**Polar metabolites in C57BL/6 mouse kidney extracted with an ascorbate-containing methanol buffer and measured by HILIC LC-MS**

Small pieces of flash-frozen kidney from C57BL/6 mice were homogenized in cold 80% methanol containing ammonium acetate and sodium ascorbate. Ascorbate acts as an antioxidant to limit oxidation of redox-sensitive metabolites such as glutathione during extraction. The work was part of a method-development effort for measuring redox metabolites in tissues, and extracts were separated on a zwitterionic HILIC column before Orbitrap mass spectrometry.

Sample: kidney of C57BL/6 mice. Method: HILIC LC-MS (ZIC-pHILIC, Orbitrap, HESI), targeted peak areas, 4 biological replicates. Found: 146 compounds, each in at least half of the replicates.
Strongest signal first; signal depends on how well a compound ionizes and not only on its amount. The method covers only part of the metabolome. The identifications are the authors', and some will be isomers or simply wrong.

| rank | name |
| --- | --- |
| 1 | Glycerophosphocholine |
| 2 | Betaine |
| 3 | Carnitine |
| 4 | Creatine |
| 5 | Phosphocholine |
| 6 | CAR 2:0 |
| 7 | Hypoxanthine |
| 8 | Lactic acid |
| 9 | Nicotinamide |
| 10 | Taurine |
| 11 | Glutamine |
| 12 | Glutathione |
| 13 | Glutamic acid |
| 14 | Arginine |
| 15 | Guanidoacetic acid |
| 16 | Histidine |
| 17 | Inosine |
| 18 | NAD+ |
| 19 | Proline |
| 20 | Aspartic acid |
| 21 | Adenine |
| 22 | CAR 4:0 |
| 23 | Phenylalanine |
| 24 | 2-Hydroxyglutaric acid |
| 25 | AMP |
| 26 | S-Adenosylmethionine |
| 27 | CAR 3:0 |
| 28 | Malic acid |
| 29 | Creatinine |
| 30 | Itaconic acid |
| 31 | Alanine |
| 32 | Pantothenic acid |
| 33 | Methionine |
| 34 | Leucine |
| 35 | Xanthine |
| 36 | Choline |
| 37 | Anserine |
| 38 | Phosphoethanolamine |
| 39 | Succinic acid |
| 40 | Tyrosine |
| 41 | Lysine |
| 42 | Cystine |
| 43 | Valine |
| 44 | Citric acid |
| 45 | S-Adenosylhomocysteine |
| 46 | Tryptophan |
| 47 | Carnosine |
| 48 | Uracil |
| 49 | IMP |
| 50 | Asymmetric dimethylarginine |
| 51 | Threonine |
| 52 | Uric acid |
| 53 | Isoleucine |
| 54 | Glycerol 3-phosphate |
| 55 | Glutathione disulfide |
| 56 | 3-Hydroxybutyric acid |
| 57 | UMP |
| 58 | Cysteinylglycine |
| 59 | CAR 5:0 |
| 60 | ADP |
| 61 | Guanosine |
| 62 | Hypotaurine |
| 63 | Glycine |
| 64 | Citrulline |
| 65 | GMP |
| 66 | Pipecolic acid |
| 67 | N-Acetylglutamine |
| 68 | NADP+ |
| 69 | N2-Acetyllysine |
| 70 | Glyceric acid |
| 71 | UDP-N-acetylglucosamine |
| 72 | Guanine |
| 73 | Argininosuccinic acid |
| 74 | Glucose |
| 75 | Dimethylglycine |
| 76 | UDP |
| 77 | 3-Phosphoglyceric acid |
| 78 | gamma-Glutamylalanine |
| 79 | Fumaric acid |
| 80 | 2-Hydroxybutyric acid |
| 81 | Coenzyme A |
| 82 | UDP-hexose |
| 83 | cis-Aconitic acid |
| 84 | Homocitrulline |
| 85 | beta-Alanine |
| 86 | Serine |
| 87 | Asparagine |
| 88 | Uridine |
| 89 | GABA |
| 90 | 3-Ureidopropionic acid |
| 91 | Urocanic acid |
| 92 | 2-Oxoglutaric acid |
| 93 | Ornithine |
| 94 | Cystathionine |
| 95 | Pseudouridine |
| 96 | Methionine sulfoxide |
| 97 | Cytidine |
| 98 | Saccharopine |
| 99 | Phosphoenolpyruvic acid |
| 100 | Phosphocreatine |
| 101 | 2-Aminoadipic acid |
| 102 | Pyruvic acid |
| 103 | Acetyl-CoA |
| 104 | ATP |
| 105 | 5'-Methylthioadenosine |
| 106 | Adenosine |
| 107 | Sedoheptulose 7-phosphate |
| 108 | NADH |
| 109 | Glucose 6-phosphate |
| 110 | CMP |
| 111 | N-Formylmethionine |
| 112 | N-Acetylserine |
| 113 | Orotic acid |
| 114 | N-Acetylglutamic acid |
| 115 | Ribose 1-phosphate or Pentose phosphate |
| 116 | 4-Aminobenzoic acid |
| 117 | GDP |
| 118 | Hexose phosphate |
| 119 | N-Acetylcysteine |
| 120 | cAMP |
| 121 | Xanthosine |
| 122 | Deoxycytidine |
| 123 | Lipoic acid |
| 124 | Acetoacetic acid |
| 125 | Cytosine |
| 126 | Fructose 1,6-bisphosphate |
| 127 | Kynurenic acid |
| 128 | Sarcosine |
| 129 | DHAP |
| 130 | Pyridoxal |
| 131 | 2,3-Bisphosphoglyceric acid |
| 132 | S-Methylcysteine |
| 133 | Kynurenine |
| 134 | Pyridoxine |
| 135 | 3-Methyl-2-oxovaleric acid |
| 136 | AICAR |
| 137 | N-Acetylmethionine |
| 138 | 2-Oxoadipic acid |
| 139 | N-Acetylornithine |
| 140 | 6-Phosphogluconic acid |
| 141 | Thymidine |
| 142 | CDP |
| 143 | dTMP |
| 144 | GTP |
| 145 | dTTP |
| 146 | UTP |

Glycerophosphocholine leads the list, followed by ascorbic acid, much of which likely comes from the sodium ascorbate in the extraction buffer, and then betaine, carnitine and creatine. Glycerophosphocholine and betaine are organic osmolytes that renal medullary cells accumulate against high interstitial salt and urea. Targeted peak areas depend on each compound's ionization, so the ranking across different metabolites is only a rough guide to their relative amounts. Whole kidney also contains blood, which contributes some of the signal.